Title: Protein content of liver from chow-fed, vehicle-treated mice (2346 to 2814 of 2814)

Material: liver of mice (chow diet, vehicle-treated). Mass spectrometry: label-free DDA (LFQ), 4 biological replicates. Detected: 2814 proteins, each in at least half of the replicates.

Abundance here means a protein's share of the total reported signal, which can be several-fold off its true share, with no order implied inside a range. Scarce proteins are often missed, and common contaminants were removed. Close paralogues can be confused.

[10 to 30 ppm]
Abcb8 (Mitochondrial potassium channel ATP-binding subunit); Abcf3 (ATP-binding cassette sub-family F member 3); Abhd12 (Lysophosphatidylserine lipase ABHD12); Abhd16a (Phosphatidylserine lipase ABHD16A); Abraxas2 (BRISC complex subunit Abraxas 2); Acmsd (2-amino-3-carboxymuconate-6-semialdehyde decarboxylase); Acot9/Acot10 (Acyl-coenzyme A thioesterase 9, mitochondrial); Acox3 (Peroxisomal acyl-coenzyme A oxidase 3); Acp2 (Lysosomal acid phosphatase); Actl6a (Actin-like protein 6A); Ada (Adenosine deaminase); Adprs (ADP-ribosylhydrolase ARH3); Afg3l1 (Mitochondrial inner membrane m-AAA protease component AFG3L1); Agfg2 (Arf-GAP domain and FG repeat-containing protein 2); Ago2 (Protein argonaute-2); Aldoc (Fructose-bisphosphate aldolase C); Amy2a5 (Pancreatic alpha-amylase 2a5); Anxa3 (Annexin A3); Ap3m1 (AP-3 complex subunit mu-1).
Ap3s1 (AP-3 complex subunit sigma-1); Araf/Braf (Serine/threonine-protein kinase A-Raf); Arfgap1 (ADP-ribosylation factor GTPase-activating protein 1); Arfip1 (Arfaptin-1); Arglu1 (Arginine and glutamate-rich protein 1); Arid2 (AT-rich interactive domain-containing protein 2); Arpp19 (cAMP-regulated phosphoprotein 19); Asns (Asparagine synthetase [glutamine-hydrolyzing]); Aspscr1 (Tether containing UBX domain for GLUT4); Asrgl1 (Isoaspartyl peptidase/L-asparaginase); Atp6v1c1 (V-type proton ATPase subunit C 1); Atxn2 (Ataxin-2); Aup1 (Lipid droplet-regulating VLDL assembly factor AUP1); Babam1 (BRISC and BRCA1-A complex member 1); Bag6 (Large proline-rich protein BAG6); Bax (Apoptosis regulator BAX); Bccip (BRCA2 and CDKN1A-interacting protein); Bola2 (BolA-like protein 2); Bst2 (Bone marrow stromal antigen 2).
C4bpa (C4b-binding protein); Casp8 (Caspase-8); Ccar2 (Cell cycle and apoptosis regulator protein 2); Ccdc124 (Coiled-coil domain-containing protein 124); Ccdc22 (Coiled-coil domain-containing protein 22); Ccdc93 (Coiled-coil domain-containing protein 93); Celf1 (CUGBP Elav-like family member 1); Cfi (Complement factor I); Chd4 (Chromodomain-helicase-DNA-binding protein 4); Chkb (Choline/ethanolamine kinase); Clcc1 (Chloride channel CLIC-like protein 1); Clec2d/Clec2g (C-type lectin domain family 2 member D); Clec4g (C-type lectin domain family 4 member G); Commd2 (COMM domain-containing protein 2); Cops8 (COP9 signalosome complex subunit 8); Coro1a (Coronin-1A); Cox15 (Heme A synthase COX15); Cpne1 (Copine-1); Csk (Tyrosine-protein kinase CSK).
Csnk1a1 (Casein kinase I isoform alpha); Ctbp1/Ctbp2 (C-terminal-binding protein 1); Cul3 (Cullin-3); Cxadr (Coxsackievirus and adenovirus receptor homolog); Cyp39a1 (24-hydroxycholesterol 7-alpha-hydroxylase); Cyp7a1 (Cytochrome P450 7A1); Ddx21 (Nucleolar RNA helicase 2); Dek (Protein DEK); Dnajc8 (DnaJ homolog subfamily C member 8); Dpp9 (Dipeptidyl peptidase 9); Dsc2 (Desmocollin-2); Dsg2 (Desmoglein-2); Ecm1 (Extracellular matrix protein 1); Eif2b4 (Translation initiation factor eIF2B subunit delta); Emd (Emerin); Emilin1 (EMILIN-1); Eps15 (Epidermal growth factor receptor substrate 15); Eps15l1 (Epidermal growth factor receptor substrate 15-like 1); Erlin1 (Erlin-1).
Ermp1 (Endoplasmic reticulum metallopeptidase 1); Esyt1 (Extended synaptotagmin-1); Etnk2 (Ethanolamine kinase 2); Fam114a1 (Protein Noxp20); Fbxo22 (F-box only protein 22); Fbxo6 (F-box only protein 6); Fcgrt (IgG receptor FcRn large subunit p51); Fndc3a (Fibronectin type-III domain-containing protein 3A); G6pdx (Glucose-6-phosphate 1-dehydrogenase X); Gadd45gip1 (Large ribosomal subunit protein mL64); Galk2 (N-acetylgalactosamine kinase); Galns (N-acetylgalactosamine-6-sulfatase); Gatd1 (Glutamine amidotransferase-like class 1 domain-containing protein 1); Ggct (Gamma-glutamylcyclotransferase); Gnaq (Guanine nucleotide-binding protein G(q) subunit alpha); Gnb1 (Guanine nucleotide-binding protein G(I)/G(S)/G(T) subunit beta-1); Gnpda1 (Glucosamine-6-phosphate deaminase 1); Golga2 (Golgin subfamily A member 2); Golim4 (Golgi integral membrane protein 4).
Golph3 (Golgi phosphoprotein 3); Gopc (Golgi-associated PDZ and coiled-coil motif-containing protein); Gosr1 (Golgi SNAP receptor complex member 1); Gpcpd1 (Glycerophosphocholine phosphodiesterase GPCPD1); Gstm5 (Glutathione S-transferase Mu 5); Guk1 (Guanylate kinase); Hax1 (HCLS1-associated protein X-1); Hbs1l (HBS1-like protein); Herpud1 (Homocysteine-responsive endoplasmic reticulum-resident ubiquitin-like domain member 1 protein); Hexa (Beta-hexosaminidase subunit alpha); Hip1r (Huntingtin-interacting protein 1-related protein); Hmox1 (Heme oxygenase 1); Ik (Protein Red); Il1rap (Interleukin-1 receptor accessory protein); Ilvbl (2-hydroxyacyl-CoA lyase 2); Ipo5 (Importin-5); Itga5 (Integrin alpha-5); Klc4 (Kinesin light chain 4); Klkb1 (Plasma kallikrein).
Kpna1 (Importin subunit alpha-5); Lancl1 (Glutathione S-transferase LANCL1); Lancl2 (LanC-like protein 2); Larp4 (La-related protein 4); Lcat (Phosphatidylcholine-sterol acyltransferase); Ldhb (L-lactate dehydrogenase B chain); Ldlr (Low-density lipoprotein receptor); Lrba (Lipopolysaccharide-responsive and beige-like anchor protein); Lrrfip1 (Leucine-rich repeat flightless-interacting protein 1); Lrrfip2 (Leucine-rich repeat flightless-interacting protein 2); Lsm4 (U6 snRNA-associated Sm-like protein LSm4); Lyn (Tyrosine-protein kinase Lyn); Manba (Beta-mannosidase); Map2k6/Map2k3 (Dual specificity mitogen-activated protein kinase kinase 6); Mapk14 (Mitogen-activated protein kinase 14); Marcksl1 (MARCKS-related protein); Mbnl1/Mbnl2 (Muscleblind-like protein 1); Mcat (Malonyl-CoA-acyl carrier protein transacylase, mitochondrial); Mipep (Mitochondrial intermediate peptidase).
Mmgt1 (ER membrane protein complex subunit 5); Mov10 (Putative helicase MOV-10); Mrpl1 (Large ribosomal subunit protein uL1m); Mrpl10 (Large ribosomal subunit protein uL10m); Mrpl16 (Large ribosomal subunit protein uL16m); Mrpl19 (Large ribosomal subunit protein bL19m); Mrpl3 (Large ribosomal subunit protein uL3m); Mrpl33 (Large ribosomal subunit protein bL33m); Mrpl44 (Large ribosomal subunit protein mL44); Mrpl46 (Large ribosomal subunit protein mL46); Mrpl47 (Large ribosomal subunit protein uL29m); Mrpl9 (Large ribosomal subunit protein bL9m); Mrps16 (Small ribosomal subunit protein bS16m); Mrps24 (Small ribosomal subunit protein uS3m); Mrps26 (Small ribosomal subunit protein mS26); Mrps28 (Small ribosomal subunit protein bS1m); Mrps31 (Small ribosomal subunit protein mS31); Mrps6 (Small ribosomal subunit protein bS6m); Msr1 (Macrophage scavenger receptor types I and II).
Mta2 (Metastasis-associated protein MTA2); Myh11 (Myosin-11); Nagk (N-acetyl-D-glucosamine kinase); Napg (Gamma-soluble NSF attachment protein); Nat8f5 (Probable N-acetyltransferase family 8 member 5); Ndufaf6 (NADH dehydrogenase (ubiquinone) complex I, assembly factor 6); Nectin2 (Nectin-2); Nek7 (Serine/threonine-protein kinase Nek7); Nhlrc2 (NHL repeat-containing protein 2); Nhlrc3 (NHL repeat-containing protein 3); Nt5c3a (Cytosolic 5'-nucleotidase 3A); Numa1 (Nuclear mitotic apparatus protein 1); Nup93 (Nuclear pore complex protein Nup93); Orm2 (Alpha-1-acid glycoprotein 2); Oxnad1 (Oxidoreductase NAD-binding domain-containing protein 1); P01843 (Ig lambda-1 chain C region); Paip1 (Polyadenylate-binding protein-interacting protein 1); Palld (Palladin); Palmd (Palmdelphin).
Pawr (PRKC apoptosis WT1 regulator protein); Pea15 (Astrocytic phosphoprotein PEA-15); Pex1 (Peroxisomal ATPase PEX1); Pex11b (Peroxisomal membrane protein 11B); Pex13 (Peroxisomal membrane protein PEX13); Pex26 (Peroxisome assembly protein 26); Pex6 (Peroxisomal ATPase PEX6); Pfdn1 (Prefoldin subunit 1); Pfdn2 (Prefoldin subunit 2); Pfdn6 (Prefoldin subunit 6); Phf5a (PHD finger-like domain-containing protein 5A); Phkb (Phosphorylase b kinase regulatory subunit beta); Phldb2 (Pleckstrin homology-like domain family B member 2); Pin4 (Peptidyl-prolyl cis-trans isomerase NIMA-interacting 4); Plcb3 (1-phosphatidylinositol 4,5-bisphosphate phosphodiesterase beta-3); Plin5 (Perilipin-5); Plpp3 (Phospholipid phosphatase 3); Pnn (Pinin); Polr2e (DNA-directed RNA polymerases I, II, and III subunit RPABC1).
Ppm1f (Protein phosphatase 1F); Ppm1g (Protein phosphatase 1G); Ppp1r2 (Protein phosphatase inhibitor 2); Psmb10 (Proteasome subunit beta type-10); Psmf1 (Proteasome inhibitor PI31 subunit); Ptpn11 (Tyrosine-protein phosphatase non-receptor type 11); Puf60 (Poly(U)-binding-splicing factor PUF60); Qki (KH domain-containing RNA-binding protein QKI); Qsox1 (Sulfhydryl oxidase 1); Rab21 (Ras-related protein Rab-21); Rabggta (Geranylgeranyl transferase type-2 subunit alpha); Rae1 (mRNA export factor); Rai14 (Ankycorbin); Ranbp2 (E3 SUMO-protein ligase RanBP2); Ranbp3 (Ran-binding protein 3); Rap2c/Rap2b (Ras-related protein Rap-2c); Rbm17 (Splicing factor 45); Rbm25 (RNA-binding protein 25); Rheb (GTP-binding protein Rheb).
Rnf114 (E3 ubiquitin-protein ligase RNF114); Rnf213 (E3 ubiquitin-protein ligase RNF213); Rps6ka3 (Ribosomal protein S6 kinase alpha-3); Rragc/Rragd (Ras-related GTP-binding protein C); Ruvbl1 (RuvB-like 1); Sco2 (Protein SCO2 homolog, mitochondrial); Scyl2 (SCY1-like protein 2); Sdr39u1 (Epimerase family protein SDR39U1); Sec16a (Protein transport protein Sec16A); Sec16b (Protein transport protein Sec16B); Septin4 (Septin-4); Septin5 (Septin-5); Serpinb1a (Leukocyte elastase inhibitor A); Serpind1 (Heparin cofactor 2); Sf3a2 (Splicing factor 3A subunit 2); Sf3a3 (Splicing factor 3A subunit 3); Sgk2 (Serine/threonine-protein kinase Sgk2); Shtn1 (Shootin-1); Sirt2 (NAD-dependent protein deacetylase sirtuin-2).
Slc25a16 (Solute carrier family 25 member 16); Slc25a17 (Peroxisomal membrane protein PMP34); Slc3a2 (Amino acid transporter heavy chain SLC3A2); Slc4a4 (Electrogenic sodium bicarbonate cotransporter 1); Slc7a2 (Cationic amino acid transporter 2); Slmap (Sarcolemmal membrane-associated protein); Smarcc2 (SWI/SNF complex subunit SMARCC2); Smc1a (Structural maintenance of chromosomes protein 1A); Smpd2 (Sphingomyelin phosphodiesterase 2); Smyd5 (Protein-lysine N-trimethyltransferase SMYD5); Snca (Alpha-synuclein); Snrnp40 (U5 small nuclear ribonucleoprotein 40 kDa protein); Snx1 (Sorting nexin-1); Sod3 (Extracellular superoxide dismutase [Cu-Zn]); Son (Protein SON); Sqstm1 (Sequestosome-1); Ssrp1 (FACT complex subunit SSRP1); Stat5b/Stat5a (Signal transducer and activator of transcription 5B); Stau1 (Double-stranded RNA-binding protein Staufen homolog 1).
Steap3 (Metalloreductase STEAP3); Stx5 (Syntaxin-5); Sumo1 (Small ubiquitin-related modifier 1); Supt16h (FACT complex subunit SPT16); Tapt1 (Transmembrane anterior posterior transformation protein 1); Tcerg1 (Transcription elongation regulator 1); Tex2 (Testis-expressed protein 2); Tgoln1/Tgoln2 (Trans-Golgi network integral membrane protein 1); Thop1 (Thimet oligopeptidase); Timm21 (Mitochondrial import inner membrane translocase subunit Tim21); Timmdc1 (Complex I assembly factor TIMMDC1, mitochondrial); Tmem135 (Transmembrane protein 135); Tmx1 (Thioredoxin-related transmembrane protein 1); Tnks1bp1 (182 kDa tankyrase-1-binding protein); Tns2 (Tensin-2); Tom1 (Target of Myb1 membrane trafficking protein); Triobp (TRIO and F-actin-binding protein); Ttll12 (Tubulin--tyrosine ligase-like protein 12); Txndc15 (Thioredoxin domain-containing protein 15).
Uap1 (UDP-N-acetylhexosamine pyrophosphorylase); Uap1l1 (UDP-N-acetylhexosamine pyrophosphorylase-like protein 1); Ube2z (Ubiquitin-conjugating enzyme E2 Z); Ubfd1 (Ubiquitin domain-containing protein UBFD1); Upp2 (Uridine phosphorylase 2); Usp4 (Ubiquitin carboxyl-terminal hydrolase 4); Vamp3/Vamp2 (Vesicle-associated membrane protein 3); Vps13c (Intermembrane lipid transfer protein VPS13C); Vps36 (Vacuolar protein-sorting-associated protein 36); Yap1 (Transcriptional coactivator YAP1); Zc3h15 (Zinc finger CCCH domain-containing protein 15); Zc3h18 (Zinc finger CCCH domain-containing protein 18); Znf207 (BUB3-interacting and GLEBS motif-containing protein ZNF207); Zyx (Zyxin).

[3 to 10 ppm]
Abcg5 (ATP-binding cassette sub-family G member 5); Abcg8 (ATP-binding cassette sub-family G member 8); Add1 (Alpha-adducin); Adipoq (Adiponectin); Aga (N(4)-(beta-N-acetylglucosaminyl)-L-asparaginase); Akt2 (RAC-beta serine/threonine-protein kinase); Alas1 (5-aminolevulinate synthase, non-specific, mitochondrial); Alg2 (Alpha-1,3/1,6-mannosyltransferase ALG2); Ampd2 (AMP deaminase 2); Anp32e (Acidic leucine-rich nuclear phosphoprotein 32 family member E); Arhgef1 (Rho guanine nucleotide exchange factor 1); Arl8a (ADP-ribosylation factor-like protein 8A); Atp2b1 (Plasma membrane calcium-transporting ATPase 1); Atp6v0a1 (V-type proton ATPase 116 kDa subunit a 1); Atp6v1d (V-type proton ATPase subunit D); Baiap2 (BAR/IMD domain-containing adapter protein 2); Baiap2l1 (BAR/IMD domain-containing adapter protein 2-like 1).
Basp1 (Brain acid soluble protein 1); Bdh2 (Dehydrogenase/reductase SDR family member 6); C9 (Complement component C9); Cadm1 (Cell adhesion molecule 1); Camk2g/Camk2d/Camk2b (Calcium/calmodulin-dependent protein kinase type II subunit gamma); Casp7 (Caspase-7); Cavin1 (Caveolae-associated protein 1); Cbr3 (Carbonyl reductase [NADPH] 3); Cd302 (CD302 antigen); Cd5l (CD5 antigen-like); Cdc5l (Cell division cycle 5-like protein); Cdh1 (Cadherin-1); Cgnl1 (Cingulin-like protein 1); Chmp1a (Charged multivesicular body protein 1a); Chmp3 (Charged multivesicular body protein 3); Cmtm4 (CKLF-like MARVEL transmembrane domain-containing protein 4); Cnpy3 (Protein canopy homolog 3).
Coa6 (Cytochrome c oxidase assembly factor 6 homolog); Colgalt1 (Procollagen galactosyltransferase 1); Copz2 (Coatomer subunit zeta-2); Creld1 (Protein disulfide isomerase Creld1); Cryzl1 (Quinone oxidoreductase-like protein 1); Csnk2a2 (Casein kinase II subunit alpha'); Ctnnbl1 (Beta-catenin-like protein 1); Cybc1 (Cytochrome b-245 chaperone 1); Cyp20a1 (Cytochrome P450 20A1); Ddx42 (ATP-dependent RNA helicase DDX42); Dhx29 (ATP-dependent RNA helicase DHX29); Ears2 (Nondiscriminating glutamyl-tRNA synthetase EARS2, mitochondrial); Eif2ak2 (Interferon-induced, double-stranded RNA-activated protein kinase); Elac2 (Zinc phosphodiesterase ELAC protein 2); Elp1 (Elongator complex protein 1); Enpp3 (Ectonucleotide pyrophosphatase/phosphodiesterase family member 3); Enpp4 (Bis(5'-adenosyl)-triphosphatase enpp4).
Epb41l5 (Band 4.1-like protein 5); Epb42 (Protein 4.2); Esyt2 (Extended synaptotagmin-2); Exoc4 (Exocyst complex component 4); Ezr (Ezrin); F10 (Coagulation factor X); F12 (Coagulation factor XII); Fam107b (Protein FAM107B); Fermt3 (Fermitin family homolog 3); Fitm2 (Acyl-coenzyme A diphosphatase FITM2); Fkbp15 (FK506-binding protein 15); Fmo2 (Dimethylaniline monooxygenase [N-oxide-forming] 2); Fn3krp (Ketosamine-3-kinase); Fscn1 (Fascin); Gfpt1 (Glutamine--fructose-6-phosphate aminotransferase [isomerizing] 1); Glg1 (Golgi apparatus protein 1); Golga5 (Golgin subfamily A member 5).
Gpat4 (Glycerol-3-phosphate acyltransferase 4); Gtpbp4 (GTP-binding protein 4); Hcfc1 (Host cell factor 1); Hgs (Hepatocyte growth factor-regulated tyrosine kinase substrate); Hmga1 (High mobility group protein HMG-I/HMG-Y); Hspa13 (Heat shock 70 kDa protein 13); Hypk (Huntingtin-interacting protein K); Ifi204 (Interferon-activable protein 204); Ifih1 (Interferon-induced helicase C domain-containing protein 1); Igkv12-41 (Immunoglobulin kappa chain variable 12-41); Igkv6-17 (Immunoglobulin kappa chain variable 6-17); Isca2 (Iron-sulfur cluster assembly 2 homolog, mitochondrial); Itgb2 (Integrin beta-2); Itsn1 (Intersectin-1); Kank2 (KN motif and ankyrin repeat domain-containing protein 2); Kif13a (Kinesin-like protein KIF13A); Ktn1 (Kinectin).
Lgals8 (Galectin-8); Lgalsl (Galectin-related protein); Lpin1 (Phosphatidate phosphatase LPIN1); Lss (Lanosterol synthase); Mdp1 (Magnesium-dependent phosphatase 1); Mpi (Mannose-6-phosphate isomerase); Mrpl21 (Large ribosomal subunit protein bL21m); Mtatp6 (ATP synthase F(0) complex subunit a); Myh10 (Myosin-10); Myo1d (Unconventional myosin-Id); Myo1e (Unconventional myosin-Ie); Naa25 (N-alpha-acetyltransferase 25, NatB auxiliary subunit); Nherf2 (Na(+)/H(+) exchange regulatory cofactor NHE-RF2); Nid1 (Nidogen-1); Nop16 (Nucleolar protein 16); Nptn (Neuroplastin); Nt5c2 (Cytosolic purine 5'-nucleotidase).
Nub1 (NEDD8 ultimate buster 1); Nudt16 (U8 snoRNA-decapping enzyme); Nudt9 (ADP-ribose pyrophosphatase, mitochondrial); Nup210 (Nuclear pore membrane glycoprotein 210); Nup37 (Nucleoporin Nup37); Pcnp (PEST proteolytic signal-containing nuclear protein); Pelo (Protein pelota homolog); Pes1 (Pescadillo homolog); Pex7 (Peroxisomal targeting signal 2 receptor); Pfkm (ATP-dependent 6-phosphofructokinase, muscle type); Pi4ka (Phosphatidylinositol 4-kinase alpha); Pik3c3 (Phosphatidylinositol 3-kinase catalytic subunit type 3); Pla2g6 (85/88 kDa calcium-independent phospholipase A2); Pld3 (5'-3' exonuclease PLD3); Plvap (Plasmalemma vesicle-associated protein); Pmvk (Phosphomevalonate kinase); Pnpla8 (Calcium-independent phospholipase A2-gamma).
Ppfibp2 (Liprin-beta-2); Ppp1r12a (Protein phosphatase 1 regulatory subunit 12A); Ppp2r5a (Serine/threonine-protein phosphatase 2A 56 kDa regulatory subunit alpha isoform); Ppp4r2 (Serine/threonine-protein phosphatase 4 regulatory subunit 2); Prpf31 (U4/U6 small nuclear ribonucleoprotein Prp31); Prpf4 (U4/U6 small nuclear ribonucleoprotein Prp4); Prpf40a (Pre-mRNA-processing factor 40 homolog A); Ptpn1 (Tyrosine-protein phosphatase non-receptor type 1); Ptpn23 (Tyrosine-protein phosphatase non-receptor type 23); Ptprf (Receptor-type tyrosine-protein phosphatase F); Pxn (Paxillin); Rabggtb (Geranylgeranyl transferase type-2 subunit beta); Rad21 (Double-strand-break repair protein rad21 homolog); Ralbp1 (RalA-binding protein 1); Rbbp7 (Histone-binding protein RBBP7); Rcc2 (Protein RCC2); Reep3 (Receptor expression-enhancing protein 3).
Ripk1 (Receptor-interacting serine/threonine-protein kinase 1); Rnmt (mRNA cap guanine-N(7) methyltransferase); Sars2 (Serine--tRNA ligase, mitochondrial); Sart3 (Spliceosome associated factor 3, U4/U6 recycling protein); Sdc1 (Syndecan-1); Sdf2 (Stromal cell-derived factor 2); Selenos (Selenoprotein S); Sigirr (Single Ig IL-1-related receptor); Slc16a7 (Monocarboxylate transporter 2); Slc33a1 (Acetyl-coenzyme A transporter 1); Slk (STE20-like serine/threonine-protein kinase); Smarca5 (SWI/SNF-related matrix-associated actin-dependent regulator of chromatin subfamily A member 5); Snrpb2 (U2 small nuclear ribonucleoprotein B''); Snta1 (Alpha-1-syntrophin); Sorbs3 (Vinexin); Spag9 (C-Jun-amino-terminal kinase-interacting protein 4); Srrm2 (Serine/arginine repetitive matrix protein 2).
Srsf10 (Serine/arginine-rich splicing factor 10); St3gal1 (CMP-N-acetylneuraminate-beta-galactosamide-alpha-2,3-sialyltransferase 1); Stk25/Stk26/Stk24 (Serine/threonine-protein kinase 25); Sult1c2 (Sulfotransferase 1C2); Supv3l1 (ATP-dependent RNA helicase SUPV3L1, mitochondrial); Tagln (Transgelin); Tap1 (Antigen peptide transporter 1); Tap2 (Antigen peptide transporter 2); Tapbpl (Tapasin-related protein); Tex264 (Testis-expressed protein 264 homolog); Tgfbi (Transforming growth factor-beta-induced protein ig-h3); Thumpd1 (THUMP domain-containing protein 1); Timm29 (Mitochondrial import inner membrane translocase subunit Tim29); Tsnax (Translin-associated protein X); Tubg1/Tubg2 (Tubulin gamma-1 chain); Ube2h (Ubiquitin-conjugating enzyme E2 H); Ube4a (Ubiquitin conjugation factor E4 A).
Uck1 (Uridine-cytidine kinase 1); Uqcc2 (Ubiquinol-cytochrome c reductase complex assembly factor 2); Vars2 (Valine--tRNA ligase, mitochondrial); Xrcc5 (X-ray repair cross-complementing protein 5); Xrcc6 (X-ray repair cross-complementing protein 6); Xrn2 (5'-3' exoribonuclease 2); Zc3hav1 (Zinc finger CCCH-type antiviral protein 1); Znf326 (DBIRD complex subunit ZNF326); Zpr1 (Zinc finger protein ZPR1).

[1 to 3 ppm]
Cyb5d2 (Neuferricin); Fam83h (Protein FAM83H); Map7 (Ensconsin); Ngp (Neutrophilic granule protein); Polr2a (DNA-directed RNA polymerase II subunit RPB1); Rtf2 (Replication termination factor 2); Sun2 (SUN domain-containing protein 2); Tfrc (Transferrin receptor protein 1).

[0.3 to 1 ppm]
Cyp17a1 (Steroid 17-alpha-hydroxylase/17,20 lyase); Evl (Ena/VASP-like protein).